Protein abundance differences between human adult fibroblasts and human embryonic stem cells by SILAC [1-204 of 818]

Fibroblasts labelled with heavy lysine and unlabelled human embryonic stem cells (hESCs) were lysed, mixed at equal protein amounts and analysed together, so each protein's heavy-to-light ratio compares the two cell types. The study used this to check whether differences in OCT4's chromatin partners between reprogramming fibroblasts and hESCs simply reflect protein levels. The two cell types were necessarily grown differently: fibroblasts in serum-containing medium, hESCs on laminin in serum-free medium with FGF2.

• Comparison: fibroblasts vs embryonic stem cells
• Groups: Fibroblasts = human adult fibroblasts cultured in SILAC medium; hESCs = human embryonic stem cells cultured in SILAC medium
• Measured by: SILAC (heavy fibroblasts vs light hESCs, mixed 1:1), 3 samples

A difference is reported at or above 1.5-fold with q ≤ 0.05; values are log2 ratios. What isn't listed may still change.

Of 1738 proteins tested, 444 were higher and 374 lower in “Fibroblasts” than in “hESCs”.

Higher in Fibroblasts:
• NT5E (5'-nucleotidase) [P21589]; +5.5, 3/3 agree
• FN1 (Fibronectin) [P02751]; +5.3, 3/3 agree
• LMNA (Prelamin-A/C) [P02545]; +4.2, 3/3 agree
• CRIP2 (Cysteine-rich protein 2) [P52943]; +4.1, 3/3 agree
• STOM (Stomatin) [P27105]; +4.0, 3/3 agree
• SLC16A3 (Monocarboxylate transporter 4) [O15427]; +3.9, 3/3 agree
• GPC1 (Glypican-1) [P35052]; +3.9, 3/3 agree
• AHNAK (Neuroblast differentiation-associated protein AHNAK) [Q09666]; +3.9, 3/3 agree
• S100A6 (Protein S100-A6) [P06703]; +3.9, 3/3 agree
• CALU (Calumenin) [O43852]; +3.8, 3/3 agree
• P4HA2 (Prolyl 4-hydroxylase subunit alpha-2) [O15460]; +3.8, 3/3 agree
• ANPEP (Aminopeptidase N) [P15144]; +3.7, 3/3 agree
• CRYAB (Alpha-crystallin B chain) [P02511]; +3.7, 3/3 agree
• COL6A1 (Collagen alpha-1(VI) chain) [P12109]; +3.6, 3/3 agree
• CD59 (CD59 glycoprotein) [P13987]; +3.5, 3/3 agree
• CD109 (CD109 antigen) [Q6YHK3]; +3.5, 3/3 agree
• ALCAM (CD166 antigen) [Q13740]; +3.5, 3/3 agree
• EHD2 (EH domain-containing protein 2) [Q9NZN4]; +3.5, 3/3 agree
• CTSB (Cathepsin B) [P07858]; +3.5, 3/3 agree
• CD44 (CD44 antigen) [P16070]; +3.5, 3/3 agree
• LMO7 (LIM domain only protein 7) [Q8WWI1]; +3.5, 3/3 agree
• ATP2B4 (Plasma membrane calcium-transporting ATPase 4) [P23634]; +3.4, 3/3 agree
• VIM (Vimentin) [P08670]; +3.4, 3/3 agree
• MVP (Major vault protein) [Q14764]; +3.3, 3/3 agree
• RCN3 (Reticulocalbin-3) [Q96D15]; +3.3, 2/2 agree
• KRT7 (Keratin, type II cytoskeletal 7) [P08729]; +3.3, 3/3 agree
• MAP1A (Microtubule-associated protein 1A) [P78559]; +3.3, 2/2 agree
• NCEH1 (Neutral cholesterol ester hydrolase 1) [Q6PIU2]; +3.3, 3/3 agree
• COL1A1 (Collagen alpha-1(I) chain) [P02452]; +3.3, 3/3 agree
• SYNPO2 (Synaptopodin-2) [Q9UMS6]; +3.2, 2/2 agree
• LGALS1 (Galectin-1) [P09382]; +3.2, 3/3 agree
• COL1A2 (Collagen alpha-2(I) chain) [P08123]; +3.2, 3/3 agree
• MYOF (Myoferlin) [Q9NZM1]; +3.2, 3/3 agree
• SOAT1 (Sterol O-acyltransferase 1) [P35610]; +3.2, 2/2 agree
• FKBP9 (Peptidyl-prolyl cis-trans isomerase FKBP9) [O95302]; +3.2, 3/3 agree
• NQO1 (NAD(P)H dehydrogenase [quinone] 1) [P15559]; +3.1, 3/3 agree
• CAVIN1 (Caveolae-associated protein 1) [Q6NZI2]; +3.1, 3/3 agree
• MRC2 (C-type mannose receptor 2) [Q9UBG0]; +3.1, 3/3 agree
• CFL2 (Cofilin-2) [Q9Y281]; +3.1, 3/3 agree
• ATL3 (Atlastin GTPase 3) [F5H6I7]; +3.0, 3/3 agree
• COL6A2 (Collagen alpha-2(VI) chain) [P12110]; +3.0, 3/3 agree
• ASPH (Aspartyl/asparaginyl beta-hydroxylase) [Q12797]; +3.0, 3/3 agree
• PLEC (Plectin) [Q15149]; +2.9, 3/3 agree
• CYB5R3 (NADH-cytochrome b5 reductase 3) [P00387]; +2.9, 3/3 agree
• B2M (Beta-2-microglobulin) [P61769]; +2.9, 2/2 agree
• NIBAN2 (Protein Niban 2) [Q96TA1]; +2.8, 3/3 agree
• FBLN2 (Fibulin-2) [P98095]; +2.8, 3/3 agree
• DAB2 (Disabled homolog 2) [P98082]; +2.8, 3/3 agree
• PLOD1 (Procollagen-lysine,2-oxoglutarate 5-dioxygenase 1) [Q02809]; +2.7, 3/3 agree
• RAB3B (Ras-related protein Rab-3B) [P20337]; +2.7, 3/3 agree
• ADGRE5 (Adhesion G protein-coupled receptor E5) [P48960]; +2.7, 2/2 agree
• ESYT2 (Extended synaptotagmin-2) [A0FGR8]; +2.7, 3/3 agree
• HMGCL (Hydroxymethylglutaryl-CoA lyase, mitochondrial) [P35914]; +2.7, 2/2 agree
• HSPG2 (Basement membrane-specific heparan sulfate proteoglycan core protein) [P98160]; +2.6, 3/3 agree
• PRKCA (Protein kinase C alpha type) [P17252]; +2.6, 3/3 agree
• PLPP3 (Phospholipid phosphatase 3) [O14495]; +2.6, 2/2 agree
• H1-0 (Histone H1.0) [P07305]; +2.6, 2/2 agree
• THBS1 (Thrombospondin-1) [P07996]; +2.6, 3/3 agree
• SUN2 (SUN domain-containing protein 2) [Q9UH99]; +2.6, 3/3 agree
• P4HA1 (Prolyl 4-hydroxylase subunit alpha-1) [P13674]; +2.6, 3/3 agree
• COL6A3 (Collagen alpha-3(VI) chain) [P12111]; +2.6, 3/3 agree
• HLA-A (HLA class I histocompatibility antigen, A alpha chain) [P04439]; +2.6, 3/3 agree
• SQOR (Sulfide:quinone oxidoreductase, mitochondrial) [Q9Y6N5]; +2.5, 2/2 agree
• ELOVL1 (Very long chain fatty acid elongase 1) [Q9BW60]; +2.5, 3/3 agree
• MYDGF (Myeloid-derived growth factor) [Q969H8]; +2.5, 3/3 agree
• RHOC (Rho-related GTP-binding protein RhoC) [P08134]; +2.5, 2/2 agree
• RRAS (Ras-related protein R-Ras) [P10301]; +2.5, 3/3 agree
• HP1BP3 (Heterochromatin protein 1-binding protein 3) [Q5SSJ5]; +2.5, 3/3 agree
• CTSA (Lysosomal protective protein) [P10619]; +2.5, 3/3 agree
• COMT (Catechol O-methyltransferase) [P21964]; +2.5, 3/3 agree
• HMOX1 (Heme oxygenase 1) [P09601]; +2.5, 3/3 agree
• TRAM2 (Translocating chain-associated membrane protein 2) [Q15035]; +2.4, 3/3 agree
• NUCB2 (Nucleobindin-2) [P80303]; +2.4, 3/3 agree
• NEK7 (Serine/threonine-protein kinase Nek7) [Q8TDX7]; +2.4, 3/3 agree
• PLOD2 (Procollagen-lysine,2-oxoglutarate 5-dioxygenase 2) [O00469]; +2.3, 3/3 agree
• ITGA3 (Integrin alpha-3) [P26006]; +2.3, 3/3 agree
• CAVIN3 (Caveolae-associated protein 3) [Q969G5]; +2.3, 3/3 agree
• SCARB2 (Lysosome membrane protein 2) [Q14108]; +2.3, 3/3 agree
• SYNE1 (Nesprin-1) [Q8NF91]; +2.3, 3/3 agree
• MYO1C (Unconventional myosin-Ic) [O00159]; +2.3, 3/3 agree
• GSN (Gelsolin) [P06396]; +2.3, 3/3 agree
• ENG (Endoglin) [P17813]; +2.3, 3/3 agree
• UAP1 (UDP-N-acetylhexosamine pyrophosphorylase) [Q16222]; +2.3, 3/3 agree
• B4DUF1 (1,4-alpha-glucan-branching enzyme); +2.3, 3/3 agree
• POGLUT3 (Protein O-glucosyltransferase 3) [Q7Z4H8]; +2.3, 3/3 agree
• P3H3 (Prolyl 3-hydroxylase 3) [Q8IVL6]; +2.2, 3/3 agree
• COLGALT1 (Procollagen galactosyltransferase 1) [Q8NBJ5]; +2.2, 3/3 agree
• MOXD1 (DBH-like monooxygenase protein 1) [Q6UVY6]; +2.2, 2/2 agree
• FHL2 (Four and a half LIM domains protein 2) [Q14192]; +2.2, 3/3 agree
• FKBP10 (Peptidyl-prolyl cis-trans isomerase FKBP10) [Q96AY3]; +2.2, 3/3 agree
• FAP (Prolyl endopeptidase FAP) [Q12884]; +2.2, 2/2 agree
• P4HB (Protein disulfide-isomerase) [P07237]; +2.2, 3/3 agree
• PTGIS (Prostacyclin synthase) [Q16647]; +2.2, 2/2 agree
• PLOD3 (Multifunctional procollagen lysine hydroxylase and glycosyltransferase LH3) [O60568]; +2.2, 3/3 agree
• ERGIC1 (Endoplasmic reticulum-Golgi intermediate compartment protein 1) [Q969X5]; +2.2, 3/3 agree
• TMX3 (Protein disulfide-isomerase TMX3) [Q96JJ7]; +2.2, 3/3 agree
• INF2 (Inverted formin-2) [Q27J81]; +2.2, 3/3 agree
• ACADVL (Very long-chain specific acyl-CoA dehydrogenase, mitochondrial) [P49748]; +2.1, 3/3 agree
• TNS1 (Tensin-1) [Q9HBL0]; +2.1, 3/3 agree
• GBA1 (Lysosomal acid glucosylceramidase) [P04062]; +2.1, 3/3 agree
• TMEM43 (Transmembrane protein 43) [Q9BTV4]; +2.1, 3/3 agree
• SEC22B (Vesicle-trafficking protein SEC22b) [O75396]; +2.1, 3/3 agree

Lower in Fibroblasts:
• BCAT1 (Branched-chain-amino-acid aminotransferase, cytosolic) [P54687]; -4.1, 2/2 agree
• KRT8 (Keratin, type II cytoskeletal 8) [P05787]; -4.0, 3/3 agree
• UCHL1 (Ubiquitin carboxyl-terminal hydrolase isozyme L1) [P09936]; -3.9, 3/3 agree
• LIN28A (Protein lin-28 homolog A) [Q9H9Z2]; -3.7, 3/3 agree
• FABP5 (Fatty acid-binding protein 5) [Q01469]; -3.7, 3/3 agree
• KRT18 (Keratin, type I cytoskeletal 18) [P05783]; -3.6, 3/3 agree
• IGF2BP1 (Insulin-like growth factor 2 mRNA-binding protein 1) [Q9NZI8]; -3.4, 3/3 agree
• SERPINB9 (Serpin B9) [P50453]; -3.4, 3/3 agree
• PSAT1 (Phosphoserine aminotransferase) [Q9Y617]; -3.4, 3/3 agree
• F11R (Junctional adhesion molecule A) [Q9Y624]; -3.3, 2/2 agree
• NUP210 (Nuclear pore membrane glycoprotein 210) [Q8TEM1]; -3.2, 2/2 agree
• DNMT3B (DNA (cytosine-5)-methyltransferase 3B) [Q9UBC3]; -3.2, 3/3 agree
• EPCAM (Epithelial cell adhesion molecule) [P16422]; -3.2, 2/2 agree
• ABRACL (Costars family protein ABRACL) [Q9P1F3]; -3.2, 2/2 agree
• IDH1 (Isocitrate dehydrogenase [NADP] cytoplasmic) [O75874]; -3.2, 3/3 agree
• GLDC (Glycine dehydrogenase (decarboxylating), mitochondrial) [P23378]; -3.2, 3/3 agree
• SLC2A3 (Solute carrier family 2, facilitated glucose transporter member 3) [P11169]; -3.1, 2/2 agree
• DNMT3A (DNA (cytosine-5)-methyltransferase 3A) [Q9Y6K1]; -3.1, 3/3 agree
• MYH10 (Myosin-10) [P35580]; -3.0, 3/3 agree
• OCIAD2 (OCIA domain-containing protein 2) [Q56VL3]; -3.0, 3/3 agree
• PTBP2 (Polypyrimidine tract-binding protein 2) [Q9UKA9]; -3.0, 2/2 agree
• SLC2A1 (Solute carrier family 2, facilitated glucose transporter member 1) [P11166]; -2.8, 2/2 agree
• EPPK1 (Epiplakin) [P58107]; -2.8, 2/2 agree
• GPC4 (Glypican-4) [O75487]; -2.8, 3/3 agree
• FKBP4 (Peptidyl-prolyl cis-trans isomerase FKBP4) [Q02790]; -2.8, 3/3 agree
• SLC7A5 (Large neutral amino acids transporter small subunit 1) [Q01650]; -2.8, 3/3 agree
• RCC2 (Protein RCC2) [Q9P258]; -2.8, 3/3 agree
• UGP2 (UTP--glucose-1-phosphate uridylyltransferase) [Q16851]; -2.7, 3/3 agree
• TUBB2B (Tubulin beta-2B chain) [Q9BVA1]; -2.7, 3/3 agree
• ANXA3 (Annexin A3) [P12429]; -2.6, 3/3 agree
• PHGDH (D-3-phosphoglycerate dehydrogenase) [O43175]; -2.6, 3/3 agree
• VSNL1 (Visinin-like protein 1) [P62760]; -2.6, 2/2 agree
• IGF2BP3 (Insulin-like growth factor 2 mRNA-binding protein 3) [O00425]; -2.6, 3/3 agree
• LCP1 (Plastin-2) [P13796]; -2.6, 3/3 agree
• NES (Nestin) [P48681]; -2.5, 3/3 agree
• JUP (Junction plakoglobin) [P14923]; -2.5, 2/2 agree
• GJA1 (Gap junction alpha-1 protein) [P17302]; -2.5, 3/3 agree
• L1TD1 (LINE-1 type transposase domain-containing protein 1) [Q5T7N2]; -2.4, 3/3 agree
• FDFT1 (Squalene synthase) [P37268]; -2.4, 3/3 agree
• TMT1A (Thiol S-methyltransferase TMT1A) [Q9H8H3]; -2.4, 3/3 agree
• GSTP1 (Glutathione S-transferase P) [P09211]; -2.4, 3/3 agree
• LDHB (L-lactate dehydrogenase B chain) [P07195]; -2.4, 3/3 agree
• CASP3 (Caspase-3) [P42574]; -2.4, 3/3 agree
• KPNA2 (Importin subunit alpha-1) [P52292]; -2.4, 3/3 agree
• AASS (Alpha-aminoadipic semialdehyde synthase, mitochondrial) [Q9UDR5]; -2.4, 3/3 agree
• CRABP1 (Cellular retinoic acid-binding protein 1) [P29762]; -2.4, 3/3 agree
• DPYSL3 (Dihydropyrimidinase-related protein 3) [Q14195]; -2.4, 3/3 agree
• CTSC (Dipeptidyl peptidase 1) [P53634]; -2.4, 3/3 agree
• CNDP2 (Cytosolic non-specific dipeptidase) [Q96KP4]; -2.4, 3/3 agree
• MDN1 (Midasin) [Q9NU22]; -2.3, 3/3 agree
• RPL38 (Large ribosomal subunit protein eL38) [P63173]; -2.3, 3/3 agree
• APRT (Adenine phosphoribosyltransferase) [P07741]; -2.3, 2/2 agree
• PEBP1 (Phosphatidylethanolamine-binding protein 1) [P30086]; -2.3, 3/3 agree
• ASNS (Asparagine synthetase [glutamine-hydrolyzing]) [P08243]; -2.3, 3/3 agree
• TRIM71 (E3 ubiquitin-protein ligase TRIM71) [Q2Q1W2]; -2.2, 2/2 agree
• SLC3A2 (Amino acid transporter heavy chain SLC3A2) [P08195]; -2.2, 3/3 agree
• TBCA (Tubulin-specific chaperone A) [O75347]; -2.2, 2/2 agree
• FADS2 (Acyl-CoA 6-desaturase) [O95864]; -2.2, 3/3 agree
• RRM2B (Ribonucleoside-diphosphate reductase subunit M2 B) [Q7LG56]; -2.2, 2/2 agree
• SLC25A13 (Electrogenic aspartate/glutamate antiporter SLC25A13, mitochondrial) [Q9UJS0]; -2.1, 3/3 agree
• PRDX6 (Peroxiredoxin-6) [P30041]; -2.1, 3/3 agree
• GART (Trifunctional purine biosynthetic protein adenosine-3) [P22102]; -2.0, 3/3 agree
• LTA4H (Leukotriene A-4 hydrolase) [P09960]; -2.0, 3/3 agree
• TJP2 (Tight junction protein 2) [Q9UDY2]; -2.0, 3/3 agree
• ARMT1 (Damage-control phosphatase ARMT1) [Q9H993]; -2.0, 2/2 agree
• ACAT2 (Acetyl-CoA acetyltransferase, cytosolic) [Q9BWD1]; -2.0, 3/3 agree
• PGD (6-phosphogluconate dehydrogenase, decarboxylating) [P52209]; -2.0, 3/3 agree
• AK4 (Adenylate kinase 4, mitochondrial) [P27144]; -2.0, 3/3 agree
• SEPHS1 (Selenide, water dikinase 1) [P49903]; -2.0, 2/2 agree
• ATIC (Bifunctional purine biosynthesis protein ATIC) [P31939]; -2.0, 3/3 agree
• PFAS (Phosphoribosylformylglycinamidine synthase) [O15067]; -2.0, 3/3 agree
• AHCY (Adenosylhomocysteinase) [P23526]; -2.0, 3/3 agree
• PLIN2 (Perilipin-2) [Q99541]; -1.9, 3/3 agree
• OCLN (Occludin) [Q16625]; -1.9, 2/2 agree
• PAICS (Bifunctional phosphoribosylaminoimidazole carboxylase/phosphoribosylaminoimidazole succinocarboxamide synthetase) [P22234]; -1.9, 3/3 agree
• NASP (Nuclear autoantigenic sperm protein) [P49321]; -1.8, 3/3 agree
• ALDH2 (Aldehyde dehydrogenase, mitochondrial) [P05091]; -1.8, 3/3 agree
• RAN (GTP-binding nuclear protein Ran) [P62826]; -1.8, 3/3 agree
• HSPD1 (60 kDa heat shock protein, mitochondrial) [P10809]; -1.8, 3/3 agree
• AARS1 (Alanine--tRNA ligase, cytoplasmic) [P49588]; -1.8, 3/3 agree
• HMGCS1 (Hydroxymethylglutaryl-CoA synthase, cytoplasmic) [Q01581]; -1.8, 3/3 agree
• TARS1 (Threonine--tRNA ligase 1, cytoplasmic) [P26639]; -1.8, 3/3 agree
• SLC16A1 (Monocarboxylate transporter 1) [P53985]; -1.8, 3/3 agree
• CAPG (Macrophage-capping protein) [P40121]; -1.8, 3/3 agree
• ADSL (Adenylosuccinate lyase) [P30566]; -1.7, 3/3 agree
• PTGES3 (Prostaglandin E synthase 3) [Q15185]; -1.7, 3/3 agree
• TKT (Transketolase) [P29401]; -1.7, 3/3 agree
• ADSS2 (Adenylosuccinate synthetase isozyme 2) [P30520]; -1.7, 3/3 agree
• UBE2K (Ubiquitin-conjugating enzyme E2 K) [P61086]; -1.7, 2/2 agree
• NOLC1 (Nucleolar and coiled-body phosphoprotein 1) [Q14978]; -1.7, 2/2 agree
• FIP1L1 (Pre-mRNA 3'-end-processing factor FIP1) [Q6UN15]; -1.7, 3/3 agree
• PHPT1 (14 kDa phosphohistidine phosphatase) [Q9NRX4]; -1.7, 2/2 agree
• CD9 (CD9 antigen) [P21926]; -1.7, 2/2 agree
• GLO1 (Lactoylglutathione lyase) [Q04760]; -1.7, 3/3 agree
• YBX3 (Y-box-binding protein 3) [P16989]; -1.7, 3/3 agree
• ARFGAP2 (ADP-ribosylation factor GTPase-activating protein 2) [Q8N6H7]; -1.6, 2/2 agree
• HSP90AB2P (Putative heat shock protein HSP 90-beta 2) [Q58FF8]; -1.6, 3/3 agree
• UBE2N/UBE2NL (Ubiquitin-conjugating enzyme E2 N) [P61088]; -1.6, 3/3 agree
• CDK1 (Cyclin-dependent kinase 1) [P06493]; -1.6, 3/3 agree
• MDH1 (Malate dehydrogenase, cytoplasmic) [P40925]; -1.6, 3/3 agree
• ITM2B (Integral membrane protein 2B) [Q9Y287]; -1.6, 3/3 agree
• PSIP1 (PC4 and SFRS1-interacting protein) [O75475]; -1.6, 3/3 agree

Proteins higher in fibroblasts include CD73 (NT5E), fibronectin, collagens I and VI, CD44 and lamin A/C, consistent with a mesenchymal, matrix-producing cell. On the hESC side are pluripotency-associated LIN28A and the de novo methyltransferases DNMT3A and DNMT3B, the epithelial proteins EPCAM, KRT8 and KRT18, and glucose transporters SLC2A1 and SLC2A3. Some differences may reflect the distinct culture media as well as cell identity.